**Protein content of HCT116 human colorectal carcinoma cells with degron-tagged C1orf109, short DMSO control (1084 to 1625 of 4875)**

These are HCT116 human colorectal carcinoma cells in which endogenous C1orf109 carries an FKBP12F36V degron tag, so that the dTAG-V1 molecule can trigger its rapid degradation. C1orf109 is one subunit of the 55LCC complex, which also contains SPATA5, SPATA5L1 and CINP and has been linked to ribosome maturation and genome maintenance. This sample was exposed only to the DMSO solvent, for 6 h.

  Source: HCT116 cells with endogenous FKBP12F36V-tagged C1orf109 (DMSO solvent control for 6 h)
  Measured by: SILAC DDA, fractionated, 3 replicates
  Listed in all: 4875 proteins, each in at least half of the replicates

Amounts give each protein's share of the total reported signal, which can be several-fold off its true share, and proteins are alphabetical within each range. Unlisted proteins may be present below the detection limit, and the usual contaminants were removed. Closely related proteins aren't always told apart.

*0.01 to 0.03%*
Cofactor required for Sp1 transcriptional activation subunit 6 (A0A1W2PRB8); Multidrug resistance-associated protein 1 (ABCC1); ATP-binding cassette sub-family F member 1 (ABCF1); Abl interactor 1 (ABI1); 3-ketoacyl-CoA thiolase, peroxisomal (ACAA1); Acetyl-CoA carboxylase 1 (ACACA); Acetyl-CoA acetyltransferase, cytosolic (ACAT2); Golgi resident protein GCP60 (ACBD3).
Acyl-CoA-binding domain-containing protein 5 (ACBD5); Acyl-coenzyme A thioesterase 13 (ACOT13); Low molecular weight phosphotyrosine protein phosphatase (ACP1); Malonate--CoA ligase ACSF3, mitochondrial (ACSF3); Long-chain-fatty-acid--CoA ligase 4 (ACSL4); Alpha-centractin (ACTR1A); Actin-related protein 2 (ACTR2); Disintegrin and metalloproteinase domain-containing protein 10 (ADAM10).
Adenosine kinase (ADK); Activity-dependent neuroprotector homeobox protein (ADNP); Alkyldihydroxyacetonephosphate synthase, peroxisomal (AGPS); Protein ELYS (AHCTF1); Activator of 90 kDa heat shock protein ATPase homolog 1 (AHSA1); AH receptor-interacting protein (AIP); Delta-1-pyrroline-5-carboxylate dehydrogenase, mitochondrial (ALDH4A1); AP-1 complex subunit beta-1 (AP1B1).
AP-1 complex subunit gamma-1 (AP1G1); AP-2 complex subunit mu (AP2M1); AP-3 complex subunit sigma-1 (AP3S1); Amphiregulin (AREG); ADP-ribosylation factor 4 (ARF4); Arfaptin-1 (ARFIP1); Rho GTPase-activating protein 1 (ARHGAP1); AT-rich interactive domain-containing protein 2 (ARID2).
Actin-related protein 2/3 complex subunit 2 (ARPC2); Actin-related protein 2/3 complex subunit 3 (ARPC3); Acid ceramidase (ASAH1); Activating signal cointegrator 1 complex subunit 3 (ASCC3); Atlastin-2 (ATL2); Sodium/potassium-transporting ATPase subunit beta-1 (ATP1B1); Plasma membrane calcium-transporting ATPase 1 (ATP2B1); ATP synthase F(0) complex subunit g, mitochondrial (ATP5MG).
V-type proton ATPase subunit B, brain isoform (ATP6V1B2); V-type proton ATPase subunit C 1 (ATP6V1C1); BAG family molecular chaperone regulator 2 (BAG2); BAG family molecular chaperone regulator 3 (BAG3); Large proline-rich protein BAG6 (BAG6); BAR/IMD domain-containing adapter protein 2-like 1 (BAIAP2L1); Bromodomain adjacent to zinc finger domain protein 1A (BAZ1A); Tyrosine-protein kinase BAZ1B (BAZ1B).
BRCA2 and CDKN1A-interacting protein (BCCIP); Bcl-2-like protein 13 (BCL2L13); Bcl-2-like protein 2 (BCL2L2-PABPN1); RecQ-like DNA helicase BLM (BLM); Biliverdin reductase A (BLVRA); Ribosome biogenesis protein BMS1 homolog (BMS1); BolA-like protein 2 (BOLA2); 3'(2'),5'-bisphosphate nucleotidase 1 (BPNT1).
Bromodomain-containing protein 2 (BRD2); Bystin (BYSL); eIF5-mimic protein 1 (BZW2); Uncharacterized protein C11orf98 (C11orf98); Carbonic anhydrase 2 (CA2); Calcium-binding protein 39 (CAB39); Caprin-1 (CAPRIN1); F-actin-capping protein subunit alpha-2 (CAPZA2).
Calcium-regulated heat-stable protein 1 (CARHSP1); Probable cysteine--tRNA ligase, mitochondrial (CARS2); Cell division cycle and apoptosis regulator protein 1 (CCAR1); Mitochondrial potassium channel (CCDC51); Coiled-coil domain-containing protein 86 (CCDC86); CD2-associated protein (CD2AP); Parafibromin (CDC73); Cyclin-dependent kinase 12 (CDK12).
Protein CDV3 homolog (CDV3); Complement factor B (CFB); Cingulin (CGN); Calcium homeostasis endoplasmic reticulum protein (CHERP); Calcineurin B homologous protein 1 (CHP1); Anamorsin (CIAPIN1); CDGSH iron-sulfur domain-containing protein 1 (CISD1); CDGSH iron-sulfur domain-containing protein 2 (CISD2).
Clathrin interactor 1 (CLINT1); Carboxymethylenebutenolidase homolog (CMBL); Calponin-3 (CNN3); CCR4-NOT transcription complex subunit 1 (CNOT1); 2',3'-cyclic-nucleotide 3'-phosphodiesterase (CNP); Protein canopy homolog 2 (CNPY2); Procollagen galactosyltransferase 1 (COLGALT1); Coatomer subunit epsilon (COPE).
COP9 signalosome complex subunit 3 (COPS3); COP9 signalosome complex subunit 6 (COPS6); Coatomer subunit zeta-1 (COPZ1); Cytochrome c oxidase subunit 6B1 (COX6B1); Cytochrome c oxidase subunit 7C, mitochondrial (COX7C); Carboxypeptidase A4 (CPA4); Carboxypeptidase D (CPD); Cleavage and polyadenylation specificity factor subunit 7 (CPSF7).
Carnitine O-palmitoyltransferase 2, mitochondrial (CPT2); Cysteine-rich protein 1 (CRIP1); Adapter molecule crk (CRK); Cold shock domain-containing protein E1 (CSDE1); Casein kinase II subunit beta (CSNK2B); Cysteine and glycine-rich protein 1 (CSRP1); Beta-catenin-like protein 1 (CTNNBL1); Cullin-1 (CUL1).
Cullin-2 (CUL2); Cullin-4B (CUL4B); Cytoplasmic FMR1-interacting protein 1 (CYFIP1); CYFIP-related Rac1 interactor B (CYRIB); Drebrin-like protein (DBNL); Lipoamide acyltransferase component of branched-chain alpha-keto acid dehydrogenase complex, mitochondrial (DBT); L-xylulose reductase (DCXR); ATP-dependent RNA helicase DDX19A (DDX19A).
ATP-dependent RNA helicase DDX54 (DDX54); Probable ATP-dependent RNA helicase DDX56 (DDX56); Probable ATP-dependent RNA helicase DDX6 (DDX6); 2,4-dienoyl-CoA reductase [(3E)-enoyl-CoA-producing], mitochondrial (DECR1); Delta(24)-sterol reductase (DHCR24); Exosome complex exonuclease RRP44 (DIS3); DnaJ homolog subfamily A member 3, mitochondrial (DNAJA3); DnaJ homolog subfamily C member 3 (DNAJC3).
DnaJ homolog subfamily C member 7 (DNAJC7); DnaJ homolog subfamily C member 8 (DNAJC8); DnaJ homolog subfamily C member 9 (DNAJC9); DNA (cytosine-5)-methyltransferase 1 (DNMT1); Deoxynucleotidyltransferase terminal-interacting protein 2 (DNTTIP2); Developmentally-regulated GTP-binding protein 1 (DRG1); Thymidylate kinase (DTYMK); EF-hand domain-containing protein D2 (EFHD2).
Eukaryotic translation initiation factor 1 (EIF1); Eukaryotic translation initiation factor 1A, X-chromosomal (EIF1AX/EIF1AY); Interferon-induced, double-stranded RNA-activated protein kinase (EIF2AK2); Eukaryotic translation initiation factor 3 subunit D (EIF3D); Eukaryotic translation initiation factor 3 subunit G (EIF3G); Eukaryotic translation initiation factor 3 subunit I (EIF3I); Eukaryotic translation initiation factor 3 subunit M (EIF3M); Eukaryotic translation initiation factor 5 (EIF5).
Zinc phosphodiesterase ELAC protein 2 (ELAC2); Elongin-B (ELOB); Elongator complex protein 1 (ELP1); Ribosomal RNA small subunit methyltransferase NEP1 (EMG1); Echinoderm microtubule-associated protein-like 4 (EML4); Protein enabled homolog (ENAH); Gamma-enolase (ENO2); Band 4.1-like protein 1 (EPB41L1).
Epoxide hydrolase 1 (EPHX1); Epidermal growth factor receptor kinase substrate 8-like protein 2 (EPS8L2); ESF1 homolog (ESF1); Eukaryotic peptide chain release factor subunit 1 (ETF1); Persulfide dioxygenase ETHE1, mitochondrial (ETHE1); RNA-binding protein EWS (EWSR1); Exosome complex component 10 (EXOSC10); Protein FAM50A (FAM50A).
Protein FAM98B (FAM98B); Farnesyl pyrophosphate synthase (FDPS); Ferrochelatase, mitochondrial (FECH); Four and a half LIM domains protein 2 (FHL2); Pre-mRNA 3'-end-processing factor FIP1 (FIP1L1); Peptidyl-prolyl cis-trans isomerase FKBP5 (FKBP5); Protein flightless-1 homolog (FLII); Ras GTPase-activating protein-binding protein 2 (G3BP2).
UDP-glucose 4-epimerase (GALE); Galactokinase (GALK1); GTPase-activating protein and VPS9 domain-containing protein 1 (GAPVD1); Transcriptional repressor p66-alpha (GATAD2A); Golgi-specific brefeldin A-resistance guanine nucleotide exchange factor 1 (GBF1); Glutamate--cysteine ligase catalytic subunit (GCLC); Guanine deaminase (GDA); Rab GDP dissociation inhibitor alpha (GDI1).
Gem-associated protein 5 (GEMIN5); ATPase GET3 (GET3); Gamma-glutamyl hydrolase (GGH); PDZ domain-containing protein GIPC1 (GIPC1); Glutaredoxin-3 (GLRX3); Glutamine synthetase (GLUL); Glia maturation factor beta (GMFB); Guanine nucleotide-binding protein G(i) subunit alpha-2 (GNAI2).
Guanine nucleotide-binding protein G(I)/G(S)/G(O) subunit gamma-5 (GNG5); Guanine nucleotide-binding protein-like 3-like protein (GNL3L); Golgin subfamily A member 3 (GOLGA3); Golgi membrane protein 1 (GOLM1); Golgi reassembly-stacking protein 2 (GORASP2); Retinoic acid-induced protein 3 (GPRC5A); Growth factor receptor-bound protein 2 (GRB2); G-rich sequence factor 1 (GRSF1).
Glutathione S-transferase kappa 1 (GSTK1); General transcription factor IIF subunit 1 (GTF2F1); General transcription factor IIF subunit 2 (GTF2F2); Histone H1.10 (H1-10); Hydroxyacyl-coenzyme A dehydrogenase, mitochondrial (HADH); Hepatoma-derived growth factor-related protein 2 (HDGFL2); HLA class I histocompatibility antigen, C alpha chain (HLA-C); Porphobilinogen deaminase (HMBS).
High mobility group protein B3 (HMGB3); Non-histone chromosomal protein HMG-14 (HMGN1); High mobility group nucleosome-binding domain-containing protein 4 (HMGN4); Heterogeneous nuclear ribonucleoprotein H2 (HNRNPH2); Heterogeneous nuclear ribonucleoprotein H3 (HNRNPH3); Hypoxanthine-guanine phosphoribosyltransferase (HPRT1); Heat shock 70 kDa protein 12A (HSPA12A); 17S U2 SnRNP complex component HTATSF1 (HTATSF1).
Isocitrate dehydrogenase [NAD] subunit gamma, mitochondrial (IDH3G); Isopentenyl-diphosphate Delta-isomerase 1 (IDI1); Cation-independent mannose-6-phosphate receptor (IGF2R); Interleukin-18 (IL18); Scaffold protein ILK (ILK); Integrin-linked kinase-associated serine/threonine phosphatase 2C (ILKAP); Probable E3 ubiquitin-protein ligase IRF2BPL (IRF2BPL); Inosine triphosphate pyrophosphatase (ITPA).
Jupiter microtubule associated homolog 1 (JPT1); Jupiter microtubule associated homolog 2 (JPT2); GTPase KRas (KRAS); Endoribonuclease LACTB2 (LACTB2); Ladinin-1 (LAD1); Lysosome-associated membrane glycoprotein 1 (LAMP1); Lysosome-associated membrane glycoprotein 2 (LAMP2); La-related protein 1 (LARP1).
Galectin-3 (LGALS3); Protein lin-7 homolog C (LIN7C); Protein ERGIC-53 (LMAN1); Vesicular integral-membrane protein VIP36 (LMAN2); Lipase maturation factor 1 (LMF1); Leucine-rich repeat flightless-interacting protein 1 (LRRFIP1); Large subunit GTPase 1 homolog (LSG1); U6 snRNA-associated Sm-like protein LSm4 (LSM4).
Lipolysis-stimulated lipoprotein receptor (LSR); Core histone macro-H2A.2 (MACROH2A2); Protein mago nashi homolog 2 (MAGOHB); Mitogen-activated protein kinase 1 (MAPK1); Myristoylated alanine-rich C-kinase substrate (MARCKS); Methionine adenosyltransferase 2 subunit beta (MAT2B); Muscleblind-like protein 1 (MBNL1); DNA replication licensing factor MCM5 (MCM5).
Mini-chromosome maintenance complex-binding protein (MCMBP); Mediator of DNA damage checkpoint protein 1 (MDC1); Mediator of RNA polymerase II transcription subunit 12 (MED12); Mitochondrial genome maintenance exonuclease 1 (MGME1); Malectin (MLEC); MMS19 nucleotide excision repair protein homolog (MMS19); MAGUK p55 subfamily member 7 (MPP7); 3-mercaptopyruvate sulfurtransferase (MPST).
Large ribosomal subunit protein uL1m (MRPL1); Large ribosomal subunit protein uL11m (MRPL11); Large ribosomal subunit protein uL13m (MRPL13); Large ribosomal subunit protein uL15m (MRPL15); Large ribosomal subunit protein uL16m (MRPL16); Large ribosomal subunit protein bL19m (MRPL19); Large ribosomal subunit protein mL37 (MRPL37); Large ribosomal subunit protein mL38 (MRPL38).
Large ribosomal subunit protein mL44 (MRPL44); Large ribosomal subunit protein mL45 (MRPL45); Large ribosomal subunit protein mL46 (MRPL46); Large ribosomal subunit protein mL50 (MRPL50); Small ribosomal subunit protein mS31 (MRPS31); Small ribosomal subunit protein uS5m (MRPS5); Small ribosomal subunit protein bS6m (MRPS6); Small ribosomal subunit protein uS7m (MRPS7).
Small ribosomal subunit protein uS9m (MRPS9); Ribosome-recycling factor, mitochondrial (MRRF); RNA-binding protein Musashi homolog 2 (MSI2); Metastasis-associated protein MTA1 (MTA1); Metaxin-1 (MTX1); Metaxin-2 (MTX2); MYG1 exonuclease (MYG1); Myosin regulatory light chain 12A (MYL12A/MYL12B).
Unconventional myosin-XVIIIa (MYO18A); Unconventional myosin-Ib (MYO1B); Unconventional myosin-Id (MYO1D); N-alpha-acetyltransferase 10 (NAA10); N-alpha-acetyltransferase 50 (NAA50); NEDD8-activating enzyme E1 regulatory subunit (NAE1); Nuclear cap-binding protein subunit 1 (NCBP1); Nck-associated protein 1 (NCKAP1).
BOS complex subunit NCLN (NCLN); NADH dehydrogenase [ubiquinone] 1 alpha subcomplex subunit 10, mitochondrial (NDUFA10); NADH dehydrogenase [ubiquinone] 1 alpha subcomplex subunit 12 (NDUFA12); Cytochrome c oxidase subunit NDUFA4 (NDUFA4); NADH dehydrogenase [ubiquinone] 1 alpha subcomplex subunit 6 (NDUFA6); NADH dehydrogenase [ubiquinone] 1 alpha subcomplex subunit 9, mitochondrial (NDUFA9); NADH dehydrogenase [ubiquinone] 1 beta subcomplex subunit 4 (NDUFB4); NADH dehydrogenase [ubiquinone] 1 subunit C2 (NDUFC2/NDUFC2-KCTD14).
NADH dehydrogenase [ubiquinone] iron-sulfur protein 6, mitochondrial (NDUFS6); NADH dehydrogenase [ubiquinone] iron-sulfur protein 8, mitochondrial (NDUFS8); Ubiquitin-like protein NEDD8 (NEDD8); Negative elongation factor A (NELFA); Negative elongation factor B (NELFB); Nuclear factor NF-kappa-B p100 subunit (NFKB2); Protein Niban 2 (NIBAN2); MKI67 FHA domain-interacting nucleolar phosphoprotein (NIFK).
NF-kappa-B-repressing factor (NKRF); Neurolysin, mitochondrial (NLN); Glycylpeptide N-tetradecanoyltransferase 1 (NMT1); Nucleolar complex protein 2 homolog (NOC2L); Nucleolar protein 14 (NOP14); Nuclear pore complex protein Nup107 (NUP107); Nuclear pore complex protein Nup133 (NUP133); Nuclear pore complex protein Nup153 (NUP153).
Nuclear pore complex protein Nup205 (NUP205); Nucleoporin p54 (NUP54); Nucleoredoxin (NXN); OCIA domain-containing protein 2 (OCIAD2); Protein O-GlcNAcase (OGA); Opioid growth factor receptor (OGFR); UDP-N-acetylglucosamine--peptide N-acetylglucosaminyltransferase 110 kDa subunit (OGT); Oxysterol-binding protein 1 (OSBP).
Oxysterol-binding protein-related protein 8 (OSBPL8); Ubiquitin thioesterase OTUB1 (OTUB1); Succinyl-CoA:3-ketoacid coenzyme A transferase 1, mitochondrial (OXCT1); Prolyl 4-hydroxylase subunit alpha-1 (P4HA1); Platelet-activating factor acetylhydrolase IB subunit alpha1 (PAFAH1B3); Palladin (PALLD); Mitochondrial import inner membrane translocase subunit TIM16 (PAM16); Poly(A)-specific ribonuclease PARN (PARN).
Pyruvate carboxylase, mitochondrial (PC); 28 kDa heat- and acid-stable phosphoprotein (PDAP1); Programmed cell death protein 5 (PDCD5); Protein disulfide-isomerase A5 (PDIA5); PDZ and LIM domain protein 5 (PDLIM5); Pyridoxal-dependent decarboxylase domain-containing protein 1 (PDXDC1); Pyridoxal kinase (PDXK); Proline-, glutamic acid- and leucine-rich protein 1 (PELP1).
Xaa-Pro dipeptidase (PEPD); Prefoldin subunit 2 (PFDN2); Prefoldin subunit 5 (PFDN5); ATP-dependent 6-phosphofructokinase, liver type (PFKL); ATP-dependent 6-phosphofructokinase, muscle type (PFKM); 6-phosphogluconolactonase (PGLS); Membrane-associated progesterone receptor component 2 (PGRMC2); PHD finger-like domain-containing protein 5A (PHF5A).
PHD and RING finger domain-containing protein 1 (PHRF1); Phosphatidylinositol-binding clathrin assembly protein (PICALM); Phosphatidylinositol 5-phosphate 4-kinase type-2 gamma (PIP4K2C); Pirin (PIR); Phosphatidylinositol transfer protein beta isoform (PITPNB); 1-phosphatidylinositol 4,5-bisphosphate phosphodiesterase beta-3 (PLCB3); Plexin-B2 (PLXNB2); Polyribonucleotide nucleotidyltransferase 1, mitochondrial (PNPT1).
DNA-directed RNA polymerase II subunit RPB2 (POLR2B); DNA-directed RNA polymerases I, II, and III subunit RPABC1 (POLR2E); Ribonucleases P/MRP protein subunit POP1 (POP1); Amidophosphoribosyltransferase (PPAT); Peptidyl-prolyl cis-trans isomerase F, mitochondrial (PPIF); Serine/threonine-protein phosphatase 1 regulatory subunit 10 (PPP1R10); Neurabin-2 (PPP1R9B); Serine/threonine-protein phosphatase 2A catalytic subunit beta isoform (PPP2CB).
Serine/threonine-protein phosphatase 2A regulatory subunit B'' subunit alpha (PPP2R3A); Serine/threonine-protein phosphatase 5 (PPP5C); Serine/threonine-protein phosphatase 6 regulatory subunit 2 (PPP6R2); Lysosomal Pro-X carboxypeptidase (PRCP); cAMP-dependent protein kinase type I-alpha regulatory subunit (PRKAR1A); U4/U6 small nuclear ribonucleoprotein Prp3 (PRPF3); U4/U6 small nuclear ribonucleoprotein Prp31 (PRPF31); U4/U6 small nuclear ribonucleoprotein Prp4 (PRPF4).
Ribose-phosphate pyrophosphokinase 1 (PRPS1); Phosphoribosyl pyrophosphate synthase-associated protein 2 (PRPSAP2); Protein PRRC2A (PRRC2A); Proteasome subunit beta type-4 (PSMB4); 26S proteasome non-ATPase regulatory subunit 12 (PSMD12); 26S proteasome non-ATPase regulatory subunit 5 (PSMD5); Pentatricopeptide repeat-containing protein 1, mitochondrial (PTCD1); Parathymosin (PTMS).
Tyrosine-protein phosphatase non-receptor type 11 (PTPN11); Pseudouridylate synthase 1 homolog (PUS1); Periodic tryptophan protein 2 homolog (PWP2); Ras-related protein Rab-1B (RAB1B); Ras-related protein Rab-2A (RAB2A); Ras-related protein Rab-5C (RAB5C); Ras-related protein Rab-8A (RAB8A); mRNA export factor RAE1 (RAE1).
Ran-specific GTPase-activating protein (RANBP1); Ran-binding protein 3 (RANBP3); Rap1 GTPase-GDP dissociation stimulator 1 (RAP1GDS1); Ras-related protein Rap-2b (RAP2B); RNA-binding protein 12 (RBM12); RNA-binding protein 12B (RBM12B); RNA-binding protein 26 (RBM26); RNA-binding protein 3 (RBM3).
RNA-binding protein 8A (RBM8A); Retinol dehydrogenase 14 (RDH14); All-trans-retinol 13,14-reductase (RETSAT); Replication factor C subunit 4 (RFC4); Rho-related GTP-binding protein RhoG (RHOG); Ras and Rab interactor-like protein (RINL); Regulator of microtubule dynamics protein 1 (RMDN1); E3 ubiquitin-protein ligase BRE1A (RNF20).
mRNA cap guanine-N(7) methyltransferase (RNMT); RNA-binding protein RO60 (RO60); Replication protein A 70 kDa DNA-binding subunit (RPA1); Ribosomal protein eL22-like (RPL22L1); Large ribosomal subunit protein eL30 (RPL30); Large ribosomal subunit protein eL42 (RPL36A); Regulation of nuclear pre-mRNA domain-containing protein 1A (RPRD1A); Small ribosomal subunit protein eS24 (RPS24).
Small ribosomal subunit protein eS26 (RPS26/RPS26P11); Ribosomal protein eS27-like (RPS27L); RRP15-like protein (RRP15); U3 small nucleolar RNA-interacting protein 2 (RRP9); Rotatin (RTTN); SUMO-activating enzyme subunit 1 (SAE1); Sorting and assembly machinery component 50 homolog (SAMM50); Serine--tRNA ligase, cytoplasmic (SARS1).
Protein SCO1 homolog, mitochondrial (SCO1); Protein transport protein Sec23A (SEC23A); Protein transport protein Sec23B (SEC23B); Protein transport protein Sec24C (SEC24C); Protein transport protein Sec61 subunit alpha isoform 1 (SEC61A1/SEC61A2); Protein transport protein Sec61 subunit beta (SEC61B); Serpin B6 (SERPINB6); Serpin B9 (SERPINB9).
Sideroflexin-3 (SFXN3); Sphingosine-1-phosphate lyase 1 (SGPL1); SH3 domain-binding glutamic acid-rich-like protein 3 (SH3BGRL3); SH3 domain-containing kinase-binding protein 1 (SH3KBP1); Solute carrier family 12 member 2 (SLC12A2); Sodium-coupled neutral amino acid symporter 2 (SLC38A2); Large neutral amino acids transporter small subunit 1 (SLC7A5); STE20-like serine/threonine-protein kinase (SLK).
Gamma-synuclein (SNCG); U5 small nuclear ribonucleoprotein 40 kDa protein (SNRNP40); U2 small nuclear ribonucleoprotein A' (SNRPA1); SNW domain-containing protein 1 (SNW1); Sorting nexin-2 (SNX2); Sorting nexin-3 (SNX3); Sorting nexin-5 (SNX5); Sorting nexin-6 (SNX6).
Superoxide dismutase [Cu-Zn] (SOD1); Nuclear autoantigen Sp-100 (SP100); C-Jun-amino-terminal kinase-interacting protein 4 (SPAG9); Signal peptidase complex subunit 2 (SPCS2); Sepiapterin reductase (SPR); Sulfide:quinone oxidoreductase, mitochondrial (SQOR); Spermidine synthase (SRM); Signal recognition particle 14 kDa protein (SRP14).
Signal recognition particle subunit SRP54 (SRP54); Signal recognition particle 9 kDa protein (SRP9); Signal recognition particle receptor subunit alpha (SRPRA); Signal recognition particle receptor subunit beta (SRPRB); Serine/arginine-rich splicing factor 10 (SRSF10); Serine/arginine-rich splicing factor 6 (SRSF6); Translocon-associated protein subunit alpha (SSR1); Translocon-associated protein subunit delta (SSR4).
Double-stranded RNA-binding protein Staufen homolog 1 (STAU1); Serine/threonine-protein kinase 24 (STK24); Striatin-3 (STRN3); Syntaxin-binding protein 2 (STXBP2); Activated RNA polymerase II transcriptional coactivator p15 (SUB1); Sulfotransferase 1A4 (SULT1A4/SULT1A3); Small ubiquitin-related modifier 1 (SUMO1); Transcription elongation factor SPT5 (SUPT5H).
Transcription elongation factor SPT6 (SUPT6H); Sushi domain-containing protein 2 (SUSD2); Symplekin (SYMPK); Transgelin-2 (TAGLN2); F-box-like/WD repeat-containing protein TBL1XR1 (TBL1XR1); Transducin beta-like protein 2 (TBL2); Transducin beta-like protein 3 (TBL3); Telomeric repeat-binding factor 2 (TERF2).
Protein TFG (TFG); Thimet oligopeptidase (THOP1); Nucleolysin TIAR (TIAL1); Mitochondrial import inner membrane translocase subunit TIM50 (TIMM50); Transmembrane 9 superfamily member 2 (TM9SF2); Translation machinery-associated protein 7 (TMA7/TMA7B); Transmembrane emp24 domain-containing protein 2 (TMED2); Transmembrane emp24 domain-containing protein 9 (TMED9).
Transmembrane protein 43 (TMEM43); Thioredoxin-related transmembrane protein 1 (TMX1); 182 kDa tankyrase-1-binding protein (TNKS1BP1); Mitochondrial import receptor subunit TOM5 homolog (TOMM5); Tumor protein D52 (TPD52); Tripeptidyl-peptidase 1 (TPP1); Targeting protein for Xklp2 (TPX2); Transformer-2 protein homolog beta (TRA2B).
Thyroid hormone receptor interactor 10 (TRIP10); E3 ubiquitin-protein ligase (TRIP12); Elongation factor Ts, mitochondrial (TSFM); Translin (TSN); Translin-associated protein X (TSNAX); Tubulin alpha-4A chain (TUBA4A); Thioredoxin domain-containing protein 12 (TXNDC12); Thioredoxin domain-containing protein 17 (TXNDC17).
Thioredoxin-like protein 1 (TXNL1); Thymidine phosphorylase (TYMP); SUMO-activating enzyme subunit 2 (UBA2); NEDD8-activating enzyme E1 catalytic subunit (UBA3); NEDD8-conjugating enzyme Ubc12 (UBE2M); (E3-independent) E2 ubiquitin-conjugating enzyme (UBE2O); Ubiquilin-1 (UBQLN1); UBX domain-containing protein 7 (UBXN7).
Ubiquitin carboxyl-terminal hydrolase isozyme L5 (UCHL5); Uridine 5'-monophosphate synthase (UMPS); Cytochrome b-c1 complex subunit 7 (UQCRB); Ubiquitin carboxyl-terminal hydrolase 10 (USP10); Ubiquitin carboxyl-terminal hydrolase 14 (USP14); U3 small nucleolar RNA-associated protein 15 homolog (UTP15); U3 small nucleolar RNA-associated protein 4 homolog (UTP4); Utrophin (UTRN).
Prefoldin subunit 3 (VBP1); Vacuolar protein sorting-associated protein 29 (VPS29); Vacuolar protein sorting-associated protein 4B (VPS4B); von Willebrand factor A domain-containing protein 8 (VWA8); WD repeat-containing protein 36 (WDR36); WD repeat-containing protein 46 (WDR46); Xaa-Pro aminopeptidase 1 (XPNPEP1); Exportin-5 (XPO5).
Y-box-binding protein 1 (YBX1); YLP motif-containing protein 1 (YLPM1); YTH domain-containing family protein 2 (YTHDF2); Zinc finger CCCH domain-containing protein 11A (ZC3H11A); Zinc finger CCCH domain-containing protein 14 (ZC3H14); Zinc finger CCCH domain-containing protein 15 (ZC3H15); CAAX prenyl protease 1 homolog (ZMPSTE24); BUB3-interacting and GLEBS motif-containing protein ZNF207 (ZNF207).

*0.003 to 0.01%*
Cyclic AMP-dependent transcription factor ATF-3 (ATF3); Copine-1 (CPNE1); Discoidin, CUB and LCCL domain-containing protein 2 (DCBLD2); Deoxyuridine 5'-triphosphate nucleotidohydrolase, mitochondrial (DUT); Eukaryotic translation initiation factor 3 subunit K (EIF3K); Guanine nucleotide-binding protein subunit alpha-13 (GNA13); Inositol monophosphatase 1 (IMPA1); Kinesin light chain 3 (KLC3); La-related protein 4 (LARP4); m-AAA protease-interacting protein 1, mitochondrial (MAIP1); Microtubule-associated protein 1S (MAP1S); NADH dehydrogenase [ubiquinone] 1 alpha subcomplex subunit 7 (NDUFA7).
Protein NipSnap homolog 2 (NIPSNAP2); Nuclear ubiquitous casein and cyclin-dependent kinase substrate 1 (NUCKS1); Pterin-4-alpha-carbinolamine dehydratase (PCBD1); Programmed cell death protein 10 (PDCD10); Glycerol-3-phosphate phosphatase (PGP); Protein phosphatase methylesterase 1 (PPME1); Serine/threonine-protein phosphatase PP1-beta catalytic subunit (PPP1CB); Rab11 family-interacting protein 1 (RAB11FIP1); RNA-binding protein 10 (RBM10); Retinol dehydrogenase 11 (RDH11); Ras-related protein R-Ras (RRAS); U1 small nuclear ribonucleoprotein C (SNRPC).
Dolichyl-diphosphooligosaccharide--protein glycosyltransferase subunit STT3A (STT3A); THUMP domain-containing protein 1 (THUMPD1); Mitochondrial import receptor subunit TOM34 (TOMM34); TRIO and F-actin-binding protein (TRIOBP); Vesicle-associated membrane protein 8 (VAMP8); Serine/threonine-protein kinase VRK1 (VRK1).